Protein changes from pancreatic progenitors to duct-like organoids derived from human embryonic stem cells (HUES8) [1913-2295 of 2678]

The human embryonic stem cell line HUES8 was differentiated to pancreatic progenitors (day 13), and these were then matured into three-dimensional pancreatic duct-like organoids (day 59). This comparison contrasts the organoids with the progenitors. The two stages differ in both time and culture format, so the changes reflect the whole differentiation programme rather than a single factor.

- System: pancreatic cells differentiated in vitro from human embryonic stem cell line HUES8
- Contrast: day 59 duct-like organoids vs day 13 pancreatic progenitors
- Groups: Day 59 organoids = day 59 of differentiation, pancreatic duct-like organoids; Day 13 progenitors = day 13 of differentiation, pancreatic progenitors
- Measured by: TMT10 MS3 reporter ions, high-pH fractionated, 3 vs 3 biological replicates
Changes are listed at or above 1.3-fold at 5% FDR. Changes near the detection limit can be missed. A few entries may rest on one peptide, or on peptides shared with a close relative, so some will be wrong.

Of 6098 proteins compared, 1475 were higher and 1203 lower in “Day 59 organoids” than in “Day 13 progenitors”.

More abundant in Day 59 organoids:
gene_name,protein_name,fold_change
PTPMT1,Phosphatidylglycerophosphatase and protein-tyrosine phosphatase 1,1.5x
MSRB2,"Methionine-R-sulfoxide reductase B2, mitochondrial",1.5x
PITRM1,"Presequence protease, mitochondrial",1.5x
SPAG1,Sperm-associated antigen 1,1.5x
RPE,Ribulose-phosphate 3-epimerase,1.5x
PPOX,Protoporphyrinogen oxidase,1.5x
DIP2B,Disco-interacting protein 2 homolog B,1.5x
VPS26A,Vacuolar protein sorting-associated protein 26A,1.5x
XRCC4,DNA repair protein XRCC4,1.5x
CDK5RAP3,CDK5 regulatory subunit-associated protein 3,1.5x
MRPS25,Small ribosomal subunit protein mS25,1.5x
SUCLA2,"Succinate--CoA ligase [ADP-forming] subunit beta, mitochondrial",1.5x
MRPL33,Large ribosomal subunit protein bL33m,1.5x
PAPSS2,Bifunctional 3'-phosphoadenosine 5'-phosphosulfate synthase 2,1.5x
SPTAN1,"Spectrin alpha chain, non-erythrocytic 1",1.5x
ATP5SL,,1.5x
SLC25A13,"Electrogenic aspartate/glutamate antiporter SLC25A13, mitochondrial",1.5x
S100A10,Protein S100-A10,1.5x
ACSL5,Long-chain-fatty-acid--CoA ligase 5,1.5x
NDUFAB1,"Acyl carrier protein, mitochondrial",1.5x
TMEM9,Proton-transporting V-type ATPase complex assembly regulator TMEM9,1.5x
PRDX5,"Peroxiredoxin-5, mitochondrial",1.5x
MRPS22,Small ribosomal subunit protein mS22,1.5x
LAMB1,Laminin subunit beta-1,1.5x
ATE1,Arginyl-tRNA--protein transferase 1,1.5x
UFM1,Ubiquitin-fold modifier 1,1.5x
CAMK2G,Calcium/calmodulin-dependent protein kinase type II subunit gamma,1.5x
APEH,Acylamino-acid-releasing enzyme,1.5x
RAP1A,Ras-related protein Rap-1A,1.5x
IMMP2L,Mitochondrial inner membrane protease subunit 2,1.5x
OPTN,Optineurin,1.5x
YBEY,Endoribonuclease YbeY,1.5x
PDIA6,Protein disulfide-isomerase A6,1.5x
DKC1,H/ACA ribonucleoprotein complex subunit DKC1,1.5x
DPP9,Dipeptidyl peptidase 9,1.5x
CTH,Cystathionine gamma-lyase,1.5x
FKBP4,Peptidyl-prolyl cis-trans isomerase FKBP4,1.5x
TP53I3,Quinone oxidoreductase PIG3,1.5x
MRPL1,Large ribosomal subunit protein uL1m,1.5x
BLOC1S4,Biogenesis of lysosome-related organelles complex 1 subunit 4,1.5x
TM9SF4,Transmembrane 9 superfamily member 4,1.5x
GNA13,Guanine nucleotide-binding protein subunit alpha-13,1.5x
NCKAP1,Nck-associated protein 1,1.5x
Em:AP000351.3,,1.5x
MRPL54,Large ribosomal subunit protein mL54,1.5x
POLR2M,,1.5x
RPS6KA4,Ribosomal protein S6 kinase alpha-4,1.5x
SOD2,"Superoxide dismutase [Mn], mitochondrial",1.5x
SEC61A1,Protein transport protein Sec61 subunit alpha isoform 1,1.5x
SSR1,Translocon-associated protein subunit alpha,1.5x
IPO4,Importin-4,1.5x
COLEC12,Collectin-12,1.5x
MRPS33,Small ribosomal subunit protein mS33,1.5x
MRPS34,Small ribosomal subunit protein mS34,1.5x
ERRFI1,ERBB receptor feedback inhibitor 1,1.5x
SPARC,SPARC,1.5x
C14orf2,,1.5x
BCAR1,Breast cancer anti-estrogen resistance protein 1,1.5x
THNSL1,Threonine synthase-like 1,1.5x
YIPF3,Protein YIPF3,1.5x
GOLPH3,Golgi phosphoprotein 3,1.5x
CEPT1,Choline/ethanolaminephosphotransferase 1,1.5x
ACSL4,Long-chain-fatty-acid--CoA ligase 4,1.5x
PDXDC1,Pyridoxal-dependent decarboxylase domain-containing protein 1,1.5x
MTX3,Metaxin-3,1.5x
ENPP1,Ectonucleotide pyrophosphatase/phosphodiesterase family member 1,1.5x
HMOX1,Heme oxygenase 1,1.5x
SLC9A3R1,,1.5x
HRSP12,,1.5x
FAM120A,Constitutive coactivator of PPAR-gamma-like protein 1,1.5x
ZC3HAV1L,Zinc finger CCCH-type antiviral protein 1-like,1.5x
ARHGAP29,Rho GTPase-activating protein 29,1.5x
GOLGA5,Golgin subfamily A member 5,1.5x
CYFIP1,Cytoplasmic FMR1-interacting protein 1,1.5x
CASP10,Caspase-10,1.5x
DPYSL2,Dihydropyrimidinase-related protein 2,1.5x
COG4,Conserved oligomeric Golgi complex subunit 4,1.5x
ATP6V1C1,V-type proton ATPase subunit C 1,1.5x
MFSD10,Major facilitator superfamily domain-containing protein 10,1.5x
TMX1,Thioredoxin-related transmembrane protein 1,1.5x
PCNT,Pericentrin,1.5x
TPMT,Thiopurine S-methyltransferase,1.5x
MPDU1,Mannose-P-dolichol utilization defect 1 protein,1.5x
EEA1,Early endosome antigen 1,1.5x
MGAT2,"Alpha-1,6-mannosyl-glycoprotein 2-beta-N-acetylglucosaminyltransferase",1.5x
MRPL10,Large ribosomal subunit protein uL10m,1.5x
COIL,Coilin,1.5x
AP1G2,AP-1 complex subunit gamma-like 2,1.5x
TMCO1,Calcium load-activated calcium channel,1.5x
EGFR,Epidermal growth factor receptor,1.5x
RER1,Protein RER1,1.5x
CASK,Peripheral plasma membrane protein CASK,1.5x
ABCD4,Lysosomal cobalamin transporter ABCD4,1.5x
CLTCL1,Clathrin heavy chain 2,1.5x
IARS,,1.5x
BET1,BET1 homolog,1.5x
MRPL48,Large ribosomal subunit protein mL48,1.5x
LPIN1,Phosphatidate phosphatase LPIN1,1.5x
SLCO2A1,Solute carrier organic anion transporter family member 2A1,1.5x
SEPTIN10,Septin-10,1.5x
PFKFB2,"6-phosphofructo-2-kinase/fructose-2,6-bisphosphatase 2",1.5x
CCDC58,,1.5x
PECR,Peroxisomal trans-2-enoyl-CoA reductase,1.5x
SHC1,SHC-transforming protein 1,1.5x
ARPC1B,Actin-related protein 2/3 complex subunit 1B,1.5x
TNFRSF21,Tumor necrosis factor receptor superfamily member 21,1.5x
CDK4,Cyclin-dependent kinase 4,1.5x
ABLIM1,Actin-binding LIM protein 1,1.5x
VARS,,1.5x
NEK7,Serine/threonine-protein kinase Nek7,1.5x
CTTN,Src substrate cortactin,1.5x
LETM1,Mitochondrial proton/calcium exchanger protein,1.5x
MRPL12,Large ribosomal subunit protein bL12m,1.5x
GYS1,"Glycogen [starch] synthase, muscle",1.5x
BICC1,Protein bicaudal C homolog 1,1.5x
NME1,Nucleoside diphosphate kinase A,1.5x
ARHGEF5,Rho guanine nucleotide exchange factor 5,1.5x
MRPS15,Small ribosomal subunit protein uS15m,1.5x
ARHGAP12,Rho GTPase-activating protein 12,1.5x
COG6,Conserved oligomeric Golgi complex subunit 6,1.5x
CORO2A,Coronin-2A,1.4x
TEX264,Testis-expressed protein 264,1.4x
MRPL55,Large ribosomal subunit protein mL55,1.4x
PRPS2,Ribose-phosphate pyrophosphokinase 2,1.4x
MGST3,"Glutathione S-transferase 3, mitochondrial",1.4x
MRPL32,Large ribosomal subunit protein bL32m,1.4x
PREP,Prolyl endopeptidase,1.4x
P4HB,Protein disulfide-isomerase,1.4x
ECHS1,"Enoyl-CoA hydratase, mitochondrial",1.4x
ITPKC,Inositol-trisphosphate 3-kinase C,1.4x
MTX2,Metaxin-2,1.4x
COASY,Bifunctional coenzyme A synthase,1.4x
MRPS16,Small ribosomal subunit protein bS16m,1.4x
DLD,"Dihydrolipoyl dehydrogenase, mitochondrial",1.4x
NFU1,"NFU1 iron-sulfur cluster scaffold homolog, mitochondrial",1.4x
ATP5J2-PTCD1,,1.4x
C17orf59,,1.4x
MRPS36,,1.4x
SOWAHC,Ankyrin repeat domain-containing protein SOWAHC,1.4x
THG1L,Probable tRNA(His) guanylyltransferase,1.4x
ECI1,"Enoyl-CoA delta isomerase 1, mitochondrial",1.4x
OCIAD1,OCIA domain-containing protein 1,1.4x
HDHD1,,1.4x
PDCD11,Protein RRP5 homolog,1.4x
JAK1,Tyrosine-protein kinase JAK1,1.4x
SELENOF,Selenoprotein F,1.4x
APOE,Apolipoprotein E,1.4x
MLYCD,"Malonyl-CoA decarboxylase, mitochondrial",1.4x
UEVLD,Ubiquitin-conjugating enzyme E2 variant 3,1.4x
TMX3,Protein disulfide-isomerase TMX3,1.4x
YOD1,Ubiquitin thioesterase OTU1,1.4x
SBF1,Myotubularin-related protein 5,1.4x
TPRG1L,Tumor protein p63-regulated gene 1-like protein,1.4x
WEE1,Wee1-like protein kinase,1.4x
ATP6AP1,V-type proton ATPase subunit S1,1.4x
TMEM214,Transmembrane protein 214,1.4x
JUP,Junction plakoglobin,1.4x
TRIM56,E3 ubiquitin-protein ligase TRIM56,1.4x
FAM162A,Protein FAM162A,1.4x
VPS35,Vacuolar protein sorting-associated protein 35,1.4x
VWA1,von Willebrand factor A domain-containing protein 1,1.4x
WDR11,WD repeat-containing protein 11,1.4x
CD47,Leukocyte surface antigen CD47,1.4x
SCFD2,Sec1 family domain-containing protein 2,1.4x
MRPS18A,Large ribosomal subunit protein mL66,1.4x
ADCK4,,1.4x
DDX55,ATP-dependent RNA helicase DDX55,1.4x
FH,"Fumarate hydratase, mitochondrial",1.4x
DDX3Y,ATP-dependent RNA helicase DDX3Y,1.4x
AGPAT5,1-acyl-sn-glycerol-3-phosphate acyltransferase epsilon,1.4x
ANKFY1,Rabankyrin-5,1.4x
UGGT1,UDP-glucose:glycoprotein glucosyltransferase 1,1.4x
TXNDC5,Thioredoxin domain-containing protein 5,1.4x
RPN2,Dolichyl-diphosphooligosaccharide--protein glycosyltransferase subunit 2,1.4x
ABCC1,Multidrug resistance-associated protein 1,1.4x
DCTPP1,dCTP pyrophosphatase 1,1.4x
PGM2,Phosphopentomutase,1.4x
SCO2,"Protein SCO2 homolog, mitochondrial",1.4x
MRPL24,Large ribosomal subunit protein uL24m,1.4x
CAB39,Calcium-binding protein 39,1.4x
TSFM,"Elongation factor Ts, mitochondrial",1.4x
TMSB4X,Thymosin beta-4,1.4x
MACROD1,ADP-ribose glycohydrolase MACROD1,1.4x
SSH3,Protein phosphatase Slingshot homolog 3,1.4x
RHBDD2,Rhomboid domain-containing protein 2,1.4x
COG1,Conserved oligomeric Golgi complex subunit 1,1.4x
RAB11FIP1,Rab11 family-interacting protein 1,1.4x
MMGT1,ER membrane protein complex subunit 5,1.4x
CLCN3,H(+)/Cl(-) exchange transporter 3,1.4x
C21orf33,,1.4x
TIMM44,Mitochondrial import inner membrane translocase subunit TIM44,1.4x
GIPC1,PDZ domain-containing protein GIPC1,1.4x

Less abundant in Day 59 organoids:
gene_name,description,fold_change
CHST12,Carbohydrate sulfotransferase 12,1.4x
HSPB11,,1.4x
MEAF6,Chromatin modification-related protein MEAF6,1.4x
AMBRA1,Activating molecule in BECN1-regulated autophagy protein 1,1.4x
ACVR2B,Activin receptor type-2B,1.4x
ATF7IP,Activating transcription factor 7-interacting protein 1,1.4x
MAGOH,Protein mago nashi homolog,1.4x
USP4,Ubiquitin carboxyl-terminal hydrolase 4,1.4x
CPNE2,Copine-2,1.4x
RNASET2,Ribonuclease T2,1.4x
TNPO3,Transportin-3,1.4x
SLC39A10,Zinc transporter ZIP10,1.4x
FGF2,Fibroblast growth factor 2,1.4x
DFFA,DNA fragmentation factor subunit alpha,1.4x
CBX3,Chromobox protein homolog 3,1.4x
SCAF4,SR-related and CTD-associated factor 4,1.4x
SEMA4C,Semaphorin-4C,1.4x
S100A13,Protein S100-A13,1.4x
HNRNPA0,Heterogeneous nuclear ribonucleoprotein A0,1.4x
GATAD1,GATA zinc finger domain-containing protein 1,1.4x
TPM4,Tropomyosin alpha-4 chain,1.4x
MAP2K1,Dual specificity mitogen-activated protein kinase kinase 1,1.4x
RPAP3,RNA polymerase II-associated protein 3,1.4x
KAT8,Histone acetyltransferase KAT8,1.4x
SIN3A,Paired amphipathic helix protein Sin3a,1.4x
NAGA,Alpha-N-acetylgalactosaminidase,1.4x
DCAF5,DDB1- and CUL4-associated factor 5,1.4x
ID1,DNA-binding protein inhibitor ID-1,1.4x
FOXK2,Forkhead box protein K2,1.4x
WDR54,WD repeat-containing protein 54,1.4x
PDS5A,Sister chromatid cohesion protein PDS5 homolog A,1.4x
CLASP1,CLIP-associating protein 1,1.4x
LSM1,U6 snRNA-associated Sm-like protein LSm1,1.4x
NEDD8,Ubiquitin-like protein NEDD8,1.4x
SAP30BP,SAP30-binding protein,1.4x
C19orf12,Protein C19orf12,1.4x
GLRX3,Glutaredoxin-3,1.4x
TAF6,Transcription initiation factor TFIID subunit 6,1.4x
NXN,Nucleoredoxin,1.4x
CNNM3,Metal transporter CNNM3,1.4x
CFL1,Cofilin-1,1.4x
OSBPL9,Oxysterol-binding protein-related protein 9,1.4x
SRSF6,Serine/arginine-rich splicing factor 6,1.4x
FPGS,"Folylpolyglutamate synthase, mitochondrial",1.4x
SMEK2,,1.4x
PLCE1,"1-phosphatidylinositol 4,5-bisphosphate phosphodiesterase epsilon-1",1.4x
MED17,Mediator of RNA polymerase II transcription subunit 17,1.4x
MRFAP1,MORF4 family-associated protein 1,1.4x
MEX3D,RNA-binding protein MEX3D,1.3x
DPY30,Protein dpy-30 homolog,1.3x
ZSCAN18,Zinc finger and SCAN domain-containing protein 18,1.3x
TAF5,Transcription initiation factor TFIID subunit 5,1.3x
FMR1,Fragile X messenger ribonucleoprotein 1,1.3x
CACUL1,CDK2-associated and cullin domain-containing protein 1,1.3x
TBL1XR1,F-box-like/WD repeat-containing protein TBL1XR1,1.3x
SF1,Splicing factor 1,1.3x
FAM118B,Protein FAM118B,1.3x
PRPF40B,Pre-mRNA-processing factor 40 homolog B,1.3x
WTAP,Pre-mRNA-splicing regulator WTAP,1.3x
PSME4,Proteasome activator complex subunit 4,1.3x
ADNP,Activity-dependent neuroprotector homeobox protein,1.3x
CRTAP,Cartilage-associated protein,1.3x
HNRNPK,Heterogeneous nuclear ribonucleoprotein K,1.3x
AACS,Acetoacetyl-CoA synthetase,1.3x
NUDT21,Cleavage and polyadenylation specificity factor subunit 5,1.3x
SFSWAP,"Splicing factor, suppressor of white-apricot homolog",1.3x
SNW1,SNW domain-containing protein 1,1.3x
GRPEL2,"GrpE protein homolog 2, mitochondrial",1.3x
PPIL3,Peptidyl-prolyl cis-trans isomerase-like 3,1.3x
CPPED1,Serine/threonine-protein phosphatase CPPED1,1.3x
IK,Protein Red,1.3x
UBQLN4,Ubiquilin-4,1.3x
RAPGEF2,Rap guanine nucleotide exchange factor 2,1.3x
CASP9,Caspase-9,1.3x
NT5DC1,5'-nucleotidase domain-containing protein 1,1.3x
RABL2B,Rab-like protein 2B,1.3x
SMS,Spermine synthase,1.3x
SRSF7,Serine/arginine-rich splicing factor 7,1.3x
ZCRB1,Zinc finger CCHC-type and RNA-binding motif-containing protein 1,1.3x
TARDBP,TAR DNA-binding protein 43,1.3x
CSTF3,Cleavage stimulation factor subunit 3,1.3x
CDK13,Cyclin-dependent kinase 13,1.3x
KHSRP,Far upstream element-binding protein 2,1.3x
MED24,Mediator of RNA polymerase II transcription subunit 24,1.3x
PPP2R2D,Serine/threonine-protein phosphatase 2A 55 kDa regulatory subunit B delta isoform,1.3x
NUDT1,Oxidized purine nucleoside triphosphate hydrolase,1.3x
VEZT,Vezatin,1.3x
GRB10,Growth factor receptor-bound protein 10,1.3x
TADA1,Transcriptional adapter 1,1.3x
PI4K2B,Phosphatidylinositol 4-kinase type 2-beta,1.3x
MTA3,Metastasis-associated protein MTA3,1.3x
UBE2A,Ubiquitin-conjugating enzyme E2 A,1.3x
MED29,Mediator of RNA polymerase II transcription subunit 29,1.3x
XRN2,5'-3' exoribonuclease 2,1.3x
FN3KRP,Ketosamine-3-kinase,1.3x
OLA1,Obg-like ATPase 1,1.3x
TMSB10,Thymosin beta-10,1.3x
WRAP53,Telomerase Cajal body protein 1,1.3x
QRICH1,Transcriptional regulator QRICH1,1.3x
PMS2,Mismatch repair endonuclease PMS2,1.3x
HLTF,Helicase-like transcription factor,1.3x
TMEM2,,1.3x
ALCAM,CD166 antigen,1.3x
CYTH2,Cytohesin-2,1.3x
PHF3,PHD finger protein 3,1.3x
ASPH,Aspartyl/asparaginyl beta-hydroxylase,1.3x
TRIO,Triple functional domain protein,1.3x
EXOSC10,Exosome complex component 10,1.3x
DCAF7,DDB1- and CUL4-associated factor 7,1.3x
PPP2R5C,Serine/threonine-protein phosphatase 2A 56 kDa regulatory subunit gamma isoform,1.3x
ERC1,ELKS/Rab6-interacting/CAST family member 1,1.3x
IFT88,Intraflagellar transport protein 88 homolog,1.3x
C11orf30,,1.3x
DDX6,Probable ATP-dependent RNA helicase DDX6,1.3x
TELO2,Telomere length regulation protein TEL2 homolog,1.3x
SRSF2,Serine/arginine-rich splicing factor 2,1.3x
WDR5,WD repeat-containing protein 5,1.3x
BZW1,eIF5-mimic protein 2,1.3x
PAF1,RNA polymerase II-associated factor 1 homolog,1.3x
ILF2,Interleukin enhancer-binding factor 2,1.3x
CPSF3L,,1.3x
CAPRIN1,Caprin-1,1.3x
C1orf50,Uncharacterized protein C1orf50,1.3x
CPSF7,Cleavage and polyadenylation specificity factor subunit 7,1.3x
INTS9,Integrator complex subunit 9,1.3x
MPHOSPH8,M-phase phosphoprotein 8,1.3x
NT5C3B,7-methylguanosine phosphate-specific 5'-nucleotidase,1.3x
CKAP5,Cytoskeleton-associated protein 5,1.3x
TSC22D1,TSC22 domain family protein 1,1.3x
HNRNPA1,Heterogeneous nuclear ribonucleoprotein A1,1.3x
YWHAH,14-3-3 protein eta,1.3x
SEPTIN7,Septin-7,1.3x
ZC3H14,Zinc finger CCCH domain-containing protein 14,1.3x
BOD1,Biorientation of chromosomes in cell division protein 1,1.3x
DDAH2,Putative hydrolase DDAH2,1.3x
C8orf33,UPF0488 protein C8orf33,1.3x
TAF15,TATA-binding protein-associated factor 2N,1.3x
SMAP,Small acidic protein,1.3x
R3HCC1L,Coiled-coil domain-containing protein R3HCC1L,1.3x
SNRNP40,U5 small nuclear ribonucleoprotein 40 kDa protein,1.3x
SRRM1,Serine/arginine repetitive matrix protein 1,1.3x
CYLD,Ubiquitin carboxyl-terminal hydrolase CYLD,1.3x
GET4,Golgi to ER traffic protein 4 homolog,1.3x
NSUN5,28S rRNA (cytosine-C(5))-methyltransferase,1.3x
EXOSC5,Exosome complex component RRP46,1.3x
SREK1,Splicing regulatory glutamine/lysine-rich protein 1,1.3x
SMARCAL1,SWI/SNF-related matrix-associated actin-dependent regulator of chromatin subfamily A-like protein 1,1.3x
RTF1,RNA polymerase-associated protein RTF1 homolog,1.3x
PEX1,Peroxisomal ATPase PEX1,1.3x
STX8,Syntaxin-8,1.3x
VRK3,Serine/threonine-protein kinase VRK3,1.3x
PEBP1,Phosphatidylethanolamine-binding protein 1,1.3x
ATF7,Cyclic AMP-dependent transcription factor ATF-7,1.3x
ANKRD13A,Ankyrin repeat domain-containing protein 13A,1.3x
RAP2C,Ras-related protein Rap-2c,1.3x
RPUSD2,Pseudouridylate synthase RPUSD2,1.3x
DGCR8,Microprocessor complex subunit DGCR8,1.3x
CASKIN2,Caskin-2,1.3x
KPNA3,Importin subunit alpha-4,1.3x
RAB3B,Ras-related protein Rab-3B,1.3x
NDNL2,,1.3x
RFXANK,DNA-binding protein RFXANK,1.3x
YEATS4,YEATS domain-containing protein 4,1.3x
EHD3,EH domain-containing protein 3,1.3x
TBCD,Tubulin-specific chaperone D,1.3x
TDRD7,Tudor domain-containing protein 7,1.3x
PLOD2,"Procollagen-lysine,2-oxoglutarate 5-dioxygenase 2",1.3x
CSDE1,Cold shock domain-containing protein E1,1.3x
CYR61,,1.3x
SEPTIN2,Septin-2,1.3x
ANAPC10,Anaphase-promoting complex subunit 10,1.3x
ZC3H13,Zinc finger CCCH domain-containing protein 13,1.3x
CDC73,Parafibromin,1.3x
HP1BP3,Heterochromatin protein 1-binding protein 3,1.3x
MED11,Mediator of RNA polymerase II transcription subunit 11,1.3x
CEP97,Centrosomal protein of 97 kDa,1.3x
SENP6,Sentrin-specific protease 6,1.3x
BTN2A1,Butyrophilin subfamily 2 member A1,1.3x
WDR70,WD repeat-containing protein 70,1.3x
LMNB2,Lamin-B2,1.3x
ITSN1,Intersectin-1,1.3x
NENF,Neudesin,1.3x
BTAF1,TATA-binding protein-associated factor 172,1.3x
TNPO1,Transportin-1,1.3x
DNAL4,Dynein axonemal light chain 4,1.3x
LSM6,U6 snRNA-associated Sm-like protein LSm6,1.3x
CTTNBP2NL,CTTNBP2 N-terminal-like protein,1.3x
OSBPL10,Oxysterol-binding protein-related protein 10,1.3x
CTR9,RNA polymerase-associated protein CTR9 homolog,1.3x
UBE2Q1,Ubiquitin-conjugating enzyme E2 Q1,1.3x
EIF4ENIF1,Eukaryotic translation initiation factor 4E transporter,1.3x